**BNA4 (Kynurenine 3-monooxygenase), Candida albicans [Q5A7M3]**

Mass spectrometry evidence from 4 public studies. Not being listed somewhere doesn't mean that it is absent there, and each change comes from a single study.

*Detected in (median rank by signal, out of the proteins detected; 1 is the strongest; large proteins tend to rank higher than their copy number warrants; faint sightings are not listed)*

  cultured cells  no. 1600 of 3900 (2 studies, 1500 to 1700)
  bone marrow-derived macrophages (Mus musculus with Candida albicans)  no. 2900 of 9300 (1 study)

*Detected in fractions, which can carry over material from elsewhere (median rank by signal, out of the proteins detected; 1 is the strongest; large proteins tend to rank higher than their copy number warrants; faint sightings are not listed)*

  cultured cells, mitochondria  no. 250 of 2000 (1 study)